Title: Caenorhabditis elegans ATP synthase F(0) complex subunit e, mitochondrial (CELE_R04F11.2)

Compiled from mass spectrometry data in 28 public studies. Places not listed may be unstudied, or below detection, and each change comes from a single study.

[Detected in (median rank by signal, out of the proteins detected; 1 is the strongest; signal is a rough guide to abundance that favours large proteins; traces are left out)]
- larva  rank 290 of 3300 (1 study)
- intestine  rank 240 of 2100 (1 study)
- whole worm  rank 200 of 1400 (1 study)
- dauer larva  rank 300 of 3100 (1 study)
- L4 larva  rank 230 of 1700 (1 study)
- whole body  rank 430 of 4700 (7 studies, 200 to 770)
- gonad  rank 360 of 2500 (1 study)
- whole organism  rank 570 of 4100 (6 studies, 220 to 1000)
- germline  rank 240 of 720 (1 study)
- adult worm  rank 420 of 2100 (1 study)
- young adult  rank 920 of 4900 (3 studies, 290 to 1700)
- whole animal  rank 1100 of 4700 (4 studies, 250 to 1400)

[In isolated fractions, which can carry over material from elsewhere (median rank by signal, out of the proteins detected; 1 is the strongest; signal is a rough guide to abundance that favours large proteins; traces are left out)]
- whole animal, polysomes  rank 100 of 2900 (1 study)
- whole-animal lysate, insoluble fraction  rank 560 of 2700 (1 study)
- whole-animal lysate, soluble fraction  rank 820 of 4000 (1 study)
- whole animal, insoluble fraction  rank 860 of 3900 (1 study)

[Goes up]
- added Sip1 vs no added chaperone, in insoluble fraction of lysate from non-synchronized hsp-17 deletion Caenorhabditis elegans heated at 37 °C: 1.8× (n=4)

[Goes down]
- day 6 vs day 0, wild type, in insoluble protein aggregates from Caenorhabditis elegans: 1.7× (n=3)
- daf-2(e1370) vs wild type, both at day 15 of adulthood, in whole adult C. elegans worms: 2× (n=4)

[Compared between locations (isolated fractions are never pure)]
- gonad vs intestine, single-worm tissue, in Caenorhabditis elegans: 2.2× lower (n=6)
- gonad vs intestine, tissue pooled from five worms, in Caenorhabditis elegans: 2.8× lower (n=4)
- gonad vs intestine, in Caenorhabditis elegans: 3.5× lower (n=3)